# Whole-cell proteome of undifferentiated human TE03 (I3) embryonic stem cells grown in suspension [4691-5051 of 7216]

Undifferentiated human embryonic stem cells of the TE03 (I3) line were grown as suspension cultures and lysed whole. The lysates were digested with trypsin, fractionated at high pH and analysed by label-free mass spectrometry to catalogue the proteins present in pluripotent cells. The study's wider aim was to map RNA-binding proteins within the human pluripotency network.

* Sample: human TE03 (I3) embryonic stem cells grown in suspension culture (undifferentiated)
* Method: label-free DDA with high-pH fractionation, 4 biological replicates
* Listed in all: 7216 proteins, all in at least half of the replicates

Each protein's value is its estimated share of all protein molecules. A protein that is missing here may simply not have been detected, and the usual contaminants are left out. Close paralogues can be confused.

4691. PRTFDC1 (Phosphoribosyltransferase domain-containing protein 1)	7.2 ppm
4692. CLSTN1 (Calsyntenin-1)	7.2 ppm
4693. TRIM65 (E3 ubiquitin-protein ligase TRIM65)	7.1 ppm
4694. HSD17B7 (3-keto-steroid reductase/17-beta-hydroxysteroid dehydrogenase 7)	7.1 ppm
4695. INTS15 (Integrator complex subunit 15)	7.1 ppm
4696. ARHGAP32 (Rho GTPase-activating protein 32)	7.1 ppm
4697. PHF14 (PHD finger protein 14)	7.1 ppm
4698. BCL7C (B-cell CLL/lymphoma 7 protein family member C)	7.1 ppm
4699. ZNF622 (Cytoplasmic 60S subunit biogenesis factor ZNF622)	7.1 ppm
4700. GATB (Glutamyl-tRNA(Gln) amidotransferase subunit B, mitochondrial)	7.1 ppm
4701. FGFR1 (Fibroblast growth factor receptor 1)	7.1 ppm
4702. NFRKB (Nuclear factor related to kappa-B-binding protein)	7.1 ppm
4703. Mgu (Uroporphyrinogen-III synthase)	7.1 ppm
4704. PSMC3IP (Homologous-pairing protein 2 homolog)	7.1 ppm
4705. MPZL1 (Myelin protein zero-like protein 1)	7.1 ppm
4706. PMM1 (Phosphomannomutase 1)	7.1 ppm
4707. UBR2 (E3 ubiquitin-protein ligase UBR2)	7.1 ppm
4708. ANKFY1 (Rabankyrin-5)	7.1 ppm
4709. GABPB1/GABPB2 (GA-binding protein subunit beta-1)	7.1 ppm, seen in 3 of 4
4710. ZNF217 (Zinc finger protein 217)	7.1 ppm
4711. URB2 (Unhealthy ribosome biogenesis protein 2 homolog)	7.1 ppm
4712. PRR14L (Protein PRR14L)	7.1 ppm
4713. CHUK (Inhibitor of nuclear factor kappa-B kinase subunit alpha)	7 ppm
4714. NGRN (Neugrin)	7 ppm
4715. FUCA2 (Plasma alpha-L-fucosidase)	7 ppm
4716. SLC39A10 (Zinc transporter ZIP10)	7 ppm
4717. RDH13 (Retinol dehydrogenase 13)	7 ppm
4718. ALG9 (Alpha-1,2-mannosyltransferase ALG9)	7 ppm
4719. PRORP (Mitochondrial ribonuclease P catalytic subunit)	7 ppm
4720. TSSC4 (U5 small nuclear ribonucleoprotein TSSC4)	7 ppm
4721. RINT1 (RAD50-interacting protein 1)	7 ppm
4722. NT5C3A (Cytosolic 5'-nucleotidase 3A)	7 ppm
4723. SFRP2 (Secreted frizzled-related protein 2)	7 ppm
4724. DUS3L (tRNA-dihydrouridine(47) synthase [NAD(P)(+)]-like)	7 ppm
4725. KDM4A (Lysine-specific demethylase 4A)	7 ppm
4726. TERF1 (Telomeric repeat-binding factor 1)	7 ppm
4727. SLC30A6 (Zinc transporter 6)	7 ppm, seen in 3 of 4
4728. PCYT1A (Choline-phosphate cytidylyltransferase A)	7 ppm
4729. PAPOLG (Poly(A) polymerase gamma)	7 ppm
4730. CNST (Consortin)	7 ppm
4731. MITD1 (MIT domain-containing protein 1)	6.9 ppm
4732. ELP6 (Elongator complex protein 6)	6.9 ppm
4733. BCKDK (Branched-chain alpha-ketoacid dehydrogenase kinase)	6.9 ppm
4734. SLC25A36 (Solute carrier family 25 member 36)	6.9 ppm
4735. TSR3 (18S rRNA aminocarboxypropyltransferase)	6.9 ppm
4736. EAPP (E2F-associated phosphoprotein)	6.9 ppm
4737. RELA (Transcription factor p65)	6.9 ppm
4738. SLC25A15 (Mitochondrial ornithine transporter 1)	6.9 ppm
4739. CCDC127 (Coiled-coil domain-containing protein 127)	6.9 ppm, seen in 3 of 4
4740. FOXK1 (Forkhead box protein K1)	6.9 ppm
4741. TOLLIP (Toll-interacting protein)	6.9 ppm
4742. VPS16 (Vacuolar protein sorting-associated protein 16 homolog)	6.9 ppm
4743. NDUFAF1 (Complex I intermediate-associated protein 30, mitochondrial)	6.9 ppm
4744. RTTN (Rotatin)	6.9 ppm
4745. SLC25A46 (Mitochondrial outer membrane protein SLC25A46)	6.9 ppm
4746. RGPD3 (RANBP2 like and GRIP domain containing 3)	6.9 ppm
4747. TTC17 (Tetratricopeptide repeat protein 17)	6.9 ppm
4748. TRIM13 (E3 ubiquitin-protein ligase TRIM13)	6.9 ppm
4749. TWSG1 (Twisted gastrulation protein homolog 1)	6.9 ppm
4750. MTMR1 (Phosphatidylinositol-3-phosphate phosphatase MTMR1)	6.8 ppm
4751. EIF4G3 (Eukaryotic translation initiation factor 4 gamma 3)	6.8 ppm
4752. POLR2M (DNA-directed RNA polymerase II subunit GRINL1A)	6.8 ppm
4753. USP24 (Ubiquitin carboxyl-terminal hydrolase 24)	6.8 ppm
4754. SAP30L (Histone deacetylase complex subunit SAP30L)	6.8 ppm, seen in 3 of 4
4755. SETDB1 (Histone-lysine N-methyltransferase SETDB1)	6.8 ppm
4756. ZWINT (Outer kinetochore KNL1 complex subunit ZWINT)	6.8 ppm
4757. MTF2 (Metal-response element-binding transcription factor 2)	6.8 ppm
4758. AGTPBP1 (Cytosolic carboxypeptidase 1)	6.8 ppm
4759. SSNA1 (Microtubule nucleation factor SSNA1)	6.8 ppm
4760. MCM3AP (Germinal-center associated nuclear protein)	6.8 ppm
4761. SRA1 (Steroid receptor RNA activator 1)	6.8 ppm
4762. PASK (PAS domain-containing serine/threonine-protein kinase)	6.8 ppm
4763. CYP27A1 (Sterol 26-hydroxylase, mitochondrial)	6.7 ppm
4764. HNMT (Histamine N-methyltransferase)	6.7 ppm
4765. DERL2 (Derlin-2)	6.7 ppm
4766. UQCRH/UQCRHL (Cytochrome b-c1 complex subunit 6, mitochondrial)	6.7 ppm
4767. FARS2 (Phenylalanine--tRNA ligase, mitochondrial)	6.7 ppm
4768. INTS12 (Integrator complex subunit 12)	6.7 ppm
4769. APBB1 (Amyloid beta precursor protein binding family B member 1)	6.7 ppm
4770. CAMK2G/CAMK2B (Calcium/calmodulin-dependent protein kinase type II subunit gamma)	6.7 ppm
4771. USP32 (Ubiquitin carboxyl-terminal hydrolase 32)	6.7 ppm
4772. KATNA1 (Katanin p60 ATPase-containing subunit A1)	6.7 ppm
4773. RMND5A (E3 ubiquitin-protein transferase RMND5A)	6.7 ppm
4774. PPP2R3A (Serine/threonine-protein phosphatase 2A regulatory subunit B'' subunit alpha)	6.7 ppm
4775. STIM1 (Stromal interaction molecule 1)	6.7 ppm
4776. WDR45 (WD repeat domain phosphoinositide-interacting protein 4)	6.7 ppm
4777. TSPAN14 (Tetraspanin-14)	6.7 ppm
4778. SPNS1 (Protein spinster homolog 1)	6.7 ppm
4779. EP400 (E1A-binding protein p400)	6.7 ppm
4780. TUT1 (Speckle targeted PIP5K1A-regulated poly(A) polymerase)	6.7 ppm
4781. DIAPH3 (Protein diaphanous homolog 3)	6.7 ppm
4782. TUBD1 (Tubulin delta chain)	6.6 ppm
4783. MTMR2 (Phosphatidylinositol-3,5-bisphosphate 3-phosphatase MTMR2)	6.6 ppm
4784. PRUNE1 (Exopolyphosphatase PRUNE1)	6.6 ppm
4785. EML1 (Echinoderm microtubule-associated protein-like 1)	6.6 ppm
4786. YBX2 (Y-box-binding protein 2)	6.6 ppm
4787. USP19 (Ubiquitin carboxyl-terminal hydrolase 19)	6.6 ppm
4788. SGO1 (Shugoshin 1)	6.6 ppm
4789. CENPV (Centromere protein V)	6.6 ppm
4790. CAMK1D (Calcium/calmodulin-dependent protein kinase type 1D)	6.6 ppm
4791. BCL9L (B-cell CLL/lymphoma 9-like protein)	6.6 ppm
4792. CRADD (Death domain-containing protein CRADD)	6.6 ppm, seen in 3 of 4
4793. TMED1 (Transmembrane emp24 domain-containing protein 1)	6.6 ppm, seen in 3 of 4
4794. MAGED1 (Melanoma-associated antigen D1)	6.6 ppm
4795. INPP4A (Inositol polyphosphate-4-phosphatase type I A)	6.6 ppm
4796. PUS7L (Pseudouridylate synthase PUS7L)	6.6 ppm
4797. YLPM1 (YLP motif-containing protein 1)	6.6 ppm
4798. ZBTB10 (Zinc finger and BTB domain-containing protein 10)	6.6 ppm
4799. NOA1 (Nitric oxide-associated protein 1)	6.6 ppm
4800. SERINC5 (Serine incorporator 5)	6.6 ppm
4801. GCC2 (GRIP and coiled-coil domain-containing protein 2)	6.5 ppm
4802. AKT2 (RAC-beta serine/threonine-protein kinase)	6.5 ppm
4803. TJP3 (Tight junction protein ZO-3)	6.5 ppm
4804. TMEM120B (Transmembrane protein 120B)	6.5 ppm
4805. NMI (N-myc-interactor)	6.5 ppm
4806. ACAD10 (Acyl-CoA dehydrogenase family member 10)	6.5 ppm
4807. MVB12A (Multivesicular body subunit 12A)	6.5 ppm
4808. PEX16 (Peroxisomal membrane protein PEX16)	6.5 ppm
4809. THNSL1 (Threonine synthase-like 1)	6.5 ppm
4810. POLE4 (DNA polymerase epsilon subunit 4)	6.5 ppm, seen in 3 of 4
4811. ADNP2 (Activity-dependent neuroprotector homeobox protein 2)	6.5 ppm
4812. ATP11C (Phospholipid-transporting ATPase IG)	6.5 ppm
4813. MICU1 (Calcium uptake protein 1, mitochondrial)	6.5 ppm
4814. ALKBH4 (Alpha-ketoglutarate-dependent dioxygenase alkB homolog 4)	6.5 ppm
4815. ZC3H13 (Zinc finger CCCH domain-containing protein 13)	6.5 ppm
4816. MKLN1 (Muskelin)	6.5 ppm
4817. WDR7 (WD repeat-containing protein 7)	6.5 ppm
4818. GAP43/NRGN (Neuromodulin)	6.5 ppm
4819. CALCOCO2 (Calcium-binding and coiled-coil domain-containing protein 2)	6.4 ppm
4820. GNB5 (Guanine nucleotide-binding protein subunit beta-5)	6.4 ppm, seen in 3 of 4
4821. UBIAD1 (UbiA prenyltransferase domain-containing protein 1)	6.4 ppm
4822. PARVB (Beta-parvin)	6.4 ppm
4823. MYSM1 (Deubiquitinase MYSM1)	6.4 ppm
4824. UGT8 (2-hydroxyacylsphingosine 1-beta-galactosyltransferase)	6.4 ppm
4825. PPP2R5C (Serine/threonine-protein phosphatase 2A 56 kDa regulatory subunit gamma isoform)	6.4 ppm
4826. USP13 (Ubiquitin carboxyl-terminal hydrolase 13)	6.4 ppm
4827. RABEPK (Rab9 effector protein with kelch motifs)	6.4 ppm
4828. SLC27A4 (Long-chain fatty acid transport protein 4)	6.4 ppm
4829. MUL1 (Mitochondrial ubiquitin ligase activator of NFKB 1)	6.4 ppm
4830. SBNO1 (Protein strawberry notch homolog 1)	6.4 ppm
4831. CTNNAL1 (Alpha-catulin)	6.4 ppm
4832. NMNAT1 (Nicotinamide/nicotinic acid mononucleotide adenylyltransferase 1)	6.4 ppm
4833. AVEN (Cell death regulator Aven)	6.4 ppm
4834. KIAA1191 (Putative monooxygenase p33MONOX)	6.4 ppm
4835. ATM (Serine-protein kinase ATM)	6.4 ppm
4836. GIGYF1 (GRB10-interacting GYF protein 1)	6.4 ppm
4837. CEP78 (Centrosomal protein of 78 kDa)	6.4 ppm
4838. MKNK1 (MAP kinase-interacting serine/threonine-protein kinase 1)	6.4 ppm
4839. PLEKHF1 (Pleckstrin homology domain-containing family F member 1)	6.4 ppm
4840. RETREG3 (Reticulophagy regulator 3)	6.4 ppm, seen in 3 of 4
4841. OXR1 (Oxidation resistance protein 1)	6.3 ppm
4842. FERMT1 (Fermitin family homolog 1)	6.3 ppm
4843. NUDT19 (Acyl-coenzyme A diphosphatase NUDT19)	6.3 ppm
4844. DGKZ (Diacylglycerol kinase zeta)	6.3 ppm
4845. ZNF579 (Zinc finger protein 579)	6.3 ppm
4846. NCAPH2 (Condensin-2 complex subunit H2)	6.3 ppm
4847. DMAP1 (DNA methyltransferase 1-associated protein 1)	6.3 ppm
4848. QSER1 (Glutamine and serine-rich protein 1)	6.3 ppm
4849. MED8 (Mediator of RNA polymerase II transcription subunit 8)	6.3 ppm
4850. FAM91A1 (Protein FAM91A1)	6.3 ppm
4851. TXNL4B (Thioredoxin-like protein 4B)	6.3 ppm
4852. CREBBP (CREB-binding protein)	6.3 ppm
4853. NT5DC3 (5'-nucleotidase domain-containing protein 3)	6.3 ppm
4854. ATF2 (Cyclic AMP-dependent transcription factor ATF-2)	6.3 ppm
4855. TRNAU1AP (tRNA selenocysteine 1-associated protein 1)	6.3 ppm
4856. REL (Proto-oncogene c-Rel)	6.3 ppm
4857. RETREG2 (Reticulophagy regulator 2)	6.3 ppm
4858. MAIP1 (m-AAA protease-interacting protein 1, mitochondrial)	6.3 ppm
4859. ELAVL2/ELAVL4 (ELAV-like protein 2)	6.3 ppm
4860. FBXO21 (F-box only protein 21)	6.3 ppm
4861. REEP6 (Receptor expression-enhancing protein 6)	6.3 ppm, seen in 3 of 4
4862. EZH2 (Histone-lysine N-methyltransferase EZH2)	6.3 ppm
4863. MYO1D (Unconventional myosin-Id)	6.3 ppm
4864. C1orf174 (UPF0688 protein C1orf174)	6.3 ppm
4865. C1orf226 (Uncharacterized protein C1orf226)	6.3 ppm
4866. TAPBP (Tapasin)	6.3 ppm
4867. PDPK1/PDPK2P (3-phosphoinositide-dependent protein kinase 1)	6.3 ppm
4868. IDO1 (Indoleamine 2,3-dioxygenase 1)	6.3 ppm
4869. LRCH3 (DISP complex protein LRCH3)	6.3 ppm
4870. GTF2H2C/GTF2H2 (General transcription factor IIH subunit 2-like protein)	6.2 ppm
4871. NCKIPSD (NCK-interacting protein with SH3 domain)	6.2 ppm
4872. CYB5R1 (NADH-cytochrome b5 reductase 1)	6.2 ppm
4873. DNAJB9 (DnaJ homolog subfamily B member 9)	6.2 ppm
4874. PPP1R21 (Protein phosphatase 1 regulatory subunit 21)	6.2 ppm
4875. ABCB6 (ATP-binding cassette sub-family B member 6)	6.2 ppm
4876. WDR89 (WD repeat-containing protein 89)	6.2 ppm
4877. CMIP (C-Maf-inducing protein)	6.2 ppm
4878. ZNF106 (Zinc finger protein 106)	6.2 ppm
4879. PRKCA (Protein kinase C alpha type)	6.2 ppm
4880. SPECC1 (Cytospin-B)	6.2 ppm
4881. AGPAT2 (1-acyl-sn-glycerol-3-phosphate acyltransferase beta)	6.2 ppm
4882. ARVCF (Splicing regulator ARVCF)	6.2 ppm
4883. LYSMD1 (LysM and putative peptidoglycan-binding domain-containing protein 1)	6.2 ppm
4884. KIF20B (Kinesin-like protein KIF20B)	6.2 ppm
4885. AKAP13 (A-kinase anchor protein 13)	6.2 ppm
4886. MAPK7 (Mitogen-activated protein kinase 7)	6.2 ppm
4887. DNAJC13 (DnaJ homolog subfamily C member 13)	6.1 ppm
4888. MED9 (Mediator of RNA polymerase II transcription subunit 9)	6.1 ppm
4889. C1orf52 (UPF0690 protein C1orf52)	6.1 ppm, seen in 3 of 4
4890. ZNF724 (Zinc finger protein 724)	6.1 ppm
4891. OSGEPL1 (tRNA N6-adenosine threonylcarbamoyltransferase, mitochondrial)	6.1 ppm, seen in 3 of 4
4892. ECD (Protein ecdysoneless homolog)	6.1 ppm
4893. SYNGR3 (Synaptogyrin-3)	6.1 ppm
4894. CLIP1 (CAP-Gly domain-containing linker protein 1)	6.1 ppm
4895. C3orf38 (Uncharacterized protein C3orf38)	6.1 ppm
4896. VANGL2 (Vang-like protein 2)	6.1 ppm
4897. CCDC59 (Thyroid transcription factor 1-associated protein 26)	6.1 ppm
4898. STX4 (Syntaxin-4)	6.1 ppm
4899. DCAF16 (DDB1- and CUL4-associated factor 16)	6.1 ppm
4900. PIGV/VAV3 (GPI alpha-1,6-mannosyltransferase 2)	6.1 ppm
4901. GCFC2 (Intron Large complex component GCFC2)	6.1 ppm
4902. SLC35A2 (UDP-galactose translocator)	6.1 ppm
4903. UPRT (Uracil phosphoribosyltransferase homolog)	6.1 ppm
4904. KDM2A (Lysine-specific demethylase 2A)	6.1 ppm
4905. USP47 (Ubiquitin carboxyl-terminal hydrolase 47)	6.1 ppm
4906. ZNF384 (Zinc finger protein 384)	6.1 ppm
4907. PHKG2 (Phosphorylase b kinase gamma catalytic chain, liver/testis isoform)	6 ppm
4908. SHOC2 (Leucine-rich repeat protein SHOC-2)	6 ppm
4909. ARRB2 (Beta-arrestin-2)	6 ppm
4910. STYX (Serine/threonine/tyrosine-interacting protein)	6 ppm
4911. PARP2 (Poly [ADP-ribose] polymerase 2)	6 ppm
4912. MIER1 (Mesoderm induction early response protein 1)	6 ppm
4913. CACUL1 (CDK2-associated and cullin domain-containing protein 1)	6 ppm
4914. DCX (Neuronal migration protein doublecortin)	6 ppm
4915. PEX5 (Peroxisomal targeting signal 1 receptor)	6 ppm
4916. C1orf43 (Protein C1orf43)	6 ppm, seen in 3 of 4
4917. PTPRF (Receptor-type tyrosine-protein phosphatase F)	6 ppm
4918. TCF20 (Transcription factor 20)	6 ppm
4919. VRK2 (Serine/threonine-protein kinase VRK2)	6 ppm
4920. CPLX2 (Complexin-2)	6 ppm, seen in 3 of 4
4921. HYCC1 (Hyccin)	6 ppm
4922. UBR1 (E3 ubiquitin-protein ligase UBR1)	6 ppm
4923. MTO1 (5-taurinomethyluridine-[tRNA] synthase subunit MTO1, mitochondrial)	6 ppm
4924. CDYL (Chromodomain Y-like protein)	6 ppm
4925. BUD13 (BUD13 homolog)	6 ppm
4926. RIPK2 (Receptor-interacting serine/threonine-protein kinase 2)	5.9 ppm
4927. MB21D2 (Nucleotidyltransferase MB21D2)	5.9 ppm
4928. TMEM35A (Novel acetylcholine receptor chaperone)	5.9 ppm, seen in 3 of 4
4929. ANAPC4 (Anaphase-promoting complex subunit 4)	5.9 ppm
4930. MND1 (Meiotic nuclear division protein 1 homolog)	5.9 ppm
4931. DNA2 (DNA replication ATP-dependent helicase/nuclease DNA2)	5.9 ppm
4932. SNX8 (Sorting nexin-8)	5.9 ppm
4933. TYW1/TYW1B (S-adenosyl-L-methionine-dependent tRNA 4-demethylwyosine synthase TYW1)	5.9 ppm
4934. KAT5 (Histone acetyltransferase KAT5)	5.9 ppm
4935. ALG3 (Dol-P-Man:Man(5)GlcNAc(2)-PP-Dol alpha-1,3-mannosyltransferase)	5.9 ppm, seen in 3 of 4
4936. SEPTIN3 (Neuronal-specific septin-3)	5.9 ppm
4937. PBX1 (Pre-B-cell leukemia transcription factor 1)	5.9 ppm
4938. EXT2 (Exostosin-2)	5.9 ppm
4939. RAPGEF1 (Rap guanine nucleotide exchange factor 1)	5.9 ppm
4940. MED24 (Mediator of RNA polymerase II transcription subunit 24)	5.9 ppm
4941. PI4KA (Phosphatidylinositol 4-kinase alpha)	5.9 ppm
4942. ING2 (Inhibitor of growth protein 2)	5.9 ppm
4943. DOCK6 (Dedicator of cytokinesis protein 6)	5.9 ppm
4944. RPUSD4 (Pseudouridylate synthase RPUSD4, mitochondrial)	5.9 ppm
4945. UNC119 (Protein unc-119 homolog A)	5.9 ppm, seen in 3 of 4
4946. DRAXIN (Draxin)	5.9 ppm
4947. ARMH3 (Armadillo-like helical domain-containing protein 3)	5.9 ppm
4948. APTX (Aprataxin)	5.9 ppm
4949. POLE (DNA polymerase epsilon catalytic subunit A)	5.8 ppm
4950. MSRA (Mitochondrial peptide methionine sulfoxide reductase)	5.8 ppm
4951. DNAJC16 (DnaJ homolog subfamily C member 16)	5.8 ppm
4952. CCNC (Cyclin-C)	5.8 ppm
4953. PRRC2B (Protein PRRC2B)	5.8 ppm
4954. HIC2 (Hypermethylated in cancer 2 protein)	5.8 ppm
4955. XPNPEP3 (Xaa-Pro aminopeptidase 3)	5.8 ppm
4956. DGUOK (Deoxyguanosine kinase, mitochondrial)	5.8 ppm
4957. PRKAB2 (5'-AMP-activated protein kinase subunit beta-2)	5.8 ppm
4958. ANKRD17 (Ankyrin repeat domain-containing protein 17)	5.8 ppm
4959. KIAA2013 (Uncharacterized protein KIAA2013)	5.8 ppm
4960. ZNF219 (Zinc finger protein 219)	5.8 ppm
4961. OGDHL (2-oxoglutarate dehydrogenase-like, mitochondrial)	5.8 ppm
4962. ENGASE (Cytosolic endo-beta-N-acetylglucosaminidase)	5.8 ppm, seen in 3 of 4
4963. MED14 (Mediator of RNA polymerase II transcription subunit 14)	5.8 ppm
4964. STEAP3 (Metalloreductase STEAP3)	5.8 ppm
4965. HARS2 (Histidine--tRNA ligase, mitochondrial)	5.8 ppm
4966. IPO8 (Importin-8)	5.8 ppm
4967. SPAG5 (Sperm-associated antigen 5)	5.8 ppm
4968. NEDD4L (E3 ubiquitin-protein ligase NEDD4-like)	5.8 ppm
4969. UACA (Uveal autoantigen with coiled-coil domains and ankyrin repeats)	5.8 ppm
4970. FRA10AC1 (Protein FRA10AC1)	5.8 ppm
4971. NRF1 (Nuclear respiratory factor 1)	5.8 ppm
4972. CEMIP2 (Cell surface hyaluronidase CEMIP2)	5.7 ppm
4973. SULT1A1/SULT1A2 (Sulfotransferase 1A1)	5.7 ppm
4974. HAPSTR1 (HUWE1-associated protein modifying stress responses 1)	5.7 ppm
4975. CAPN5 (Calpain-5)	5.7 ppm
4976. SEZ6L2 (Seizure 6-like protein 2)	5.7 ppm
4977. VPS37B (Vacuolar protein sorting-associated protein 37B)	5.7 ppm
4978. MARS2 (Methionine--tRNA ligase, mitochondrial)	5.7 ppm
4979. GET1 (Guided entry of tail-anchored proteins factor 1)	5.7 ppm
4980. VEZT (Vezatin)	5.7 ppm
4981. LAPTM4A (Lysosomal-associated transmembrane protein 4A)	5.7 ppm
4982. STXBP6 (Syntaxin-binding protein 6)	5.7 ppm
4983. CXorf38 (Uncharacterized protein CXorf38)	5.7 ppm
4984. POLE2 (DNA polymerase epsilon subunit 2)	5.7 ppm
4985. ANGEL2 (Protein angel homolog 2)	5.7 ppm
4986. KPTN (KICSTOR complex protein kaptin)	5.7 ppm
4987. CLCC1 (Chloride channel CLIC-like protein 1)	5.7 ppm
4988. PLEKHO2 (Pleckstrin homology domain-containing family O member 2)	5.7 ppm
4989. HOMER3 (Homer protein homolog 3)	5.6 ppm
4990. NUDT7 (Peroxisomal coenzyme A diphosphatase NUDT7)	5.6 ppm
4991. VPS18 (Vacuolar protein sorting-associated protein 18 homolog)	5.6 ppm
4992. POTEE (POTE ankyrin domain family member E)	5.6 ppm
4993. GALK2 (N-acetylgalactosamine kinase)	5.6 ppm
4994. SLC41A3 (Solute carrier family 41 member 3)	5.6 ppm
4995. ADGRL2 (Adhesion G protein-coupled receptor L2)	5.6 ppm
4996. SPRY4 (Protein sprouty homolog 4)	5.6 ppm
4997. RBBP6 (E3 ubiquitin-protein ligase RBBP6)	5.6 ppm
4998. SERINC1 (Serine incorporator 1)	5.6 ppm
4999. CDK5RAP1 (Mitochondrial tRNA methylthiotransferase CDK5RAP1)	5.6 ppm
5000. NADK2 (NAD kinase 2, mitochondrial)	5.6 ppm
5001. YTHDC2 (3'-5' RNA helicase YTHDC2)	5.6 ppm
5002. FNBP1 (Formin-binding protein 1)	5.6 ppm
5003. YIPF6 (Protein YIPF6)	5.6 ppm
5004. MTIF2 (Translation initiation factor IF-2, mitochondrial)	5.6 ppm
5005. NDE1 (Nuclear distribution protein nudE homolog 1)	5.6 ppm
5006. ZNF525 (Zinc finger protein 525)	5.6 ppm
5007. PPP1R35 (Protein phosphatase 1 regulatory subunit 35)	5.5 ppm, seen in 3 of 4
5008. FNDC3B (Fibronectin type III domain-containing protein 3B)	5.5 ppm
5009. STAP2 (Signal-transducing adaptor protein 2)	5.5 ppm
5010. ERCC2 (General transcription and DNA repair factor IIH helicase subunit XPD)	5.5 ppm
5011. OXLD1 (Oxidoreductase-like domain-containing protein 1)	5.5 ppm, seen in 3 of 4
5012. HEPH (Hephaestin)	5.5 ppm, seen in 3 of 4
5013. GLE1 (mRNA export factor GLE1)	5.5 ppm
5014. KLHL7 (Kelch-like protein 7)	5.5 ppm
5015. MEX3C (RNA-binding E3 ubiquitin-protein ligase MEX3C)	5.5 ppm
5016. HMGXB4 (HMG domain-containing protein 4)	5.5 ppm
5017. BCS1L (Mitochondrial chaperone BCS1)	5.5 ppm, seen in 3 of 4
5018. MAN1B1 (Endoplasmic reticulum mannosyl-oligosaccharide 1,2-alpha-mannosidase)	5.5 ppm
5019. INTS5 (Integrator complex subunit 5)	5.5 ppm
5020. IGSF1 (Immunoglobulin superfamily member 1)	5.5 ppm
5021. DSN1 (Kinetochore-associated protein DSN1 homolog)	5.5 ppm, seen in 3 of 4
5022. MAPK13 (Mitogen-activated protein kinase 13)	5.5 ppm
5023. STK38 (Serine/threonine-protein kinase 38)	5.5 ppm
5024. BAIAP2 (BAR/IMD domain-containing adapter protein 2)	5.5 ppm
5025. TRIP11 (Thyroid receptor-interacting protein 11)	5.5 ppm
5026. SMARCA2 (SWI/SNF-related matrix-associated actin-dependent regulator of chromatin subfamily A member 2)	5.5 ppm
5027. NFATC1 (Nuclear factor of activated T-cells, cytoplasmic 1)	5.5 ppm
5028. ICA1 (Islet cell autoantigen 1)	5.5 ppm
5029. MLLT1 (Protein ENL)	5.5 ppm
5030. ME1 (NADP-dependent malic enzyme)	5.5 ppm
5031. RBBP9 (Serine hydrolase RBBP9)	5.5 ppm
5032. ORAI1 (Calcium release-activated calcium channel protein 1)	5.5 ppm, seen in 3 of 4
5033. GPR107 (Protein GPR107)	5.5 ppm
5034. SLC30A5 (Proton-coupled zinc antiporter SLC30A5)	5.5 ppm
5035. FYTTD1 (UAP56-interacting factor)	5.5 ppm
5036. ALKBH7 (Alpha-ketoglutarate-dependent dioxygenase alkB homolog 7, mitochondrial)	5.5 ppm
5037. TUBE1 (Tubulin epsilon chain)	5.5 ppm
5038. TDP1 (Tyrosyl-DNA phosphodiesterase 1)	5.4 ppm, seen in 3 of 4
5039. CEP131 (Centrosomal protein of 131 kDa)	5.4 ppm
5040. TSC2 (Tuberin)	5.4 ppm
5041. SDR39U1 (Epimerase family protein SDR39U1)	5.4 ppm
5042. ESS2 (Splicing factor ESS-2 homolog)	5.4 ppm
5043. TSC22D4 (TSC22 domain family protein 4)	5.4 ppm
5044. CROCC (Rootletin)	5.4 ppm
5045. RAB39B (Ras-related protein Rab-39B)	5.4 ppm
5046. ACAD11 (Acyl-CoA dehydrogenase family member 11)	5.4 ppm
5047. C1GALT1 (Glycoprotein-N-acetylgalactosamine 3-beta-galactosyltransferase 1)	5.4 ppm
5048. DGAT1 (Diacylglycerol O-acyltransferase 1)	5.4 ppm
5049. ICAM3 (Intercellular adhesion molecule 3)	5.4 ppm
5050. SCFD2 (Sec1 family domain-containing protein 2)	5.4 ppm
5051. CENPN (Centromere protein N)	5.4 ppm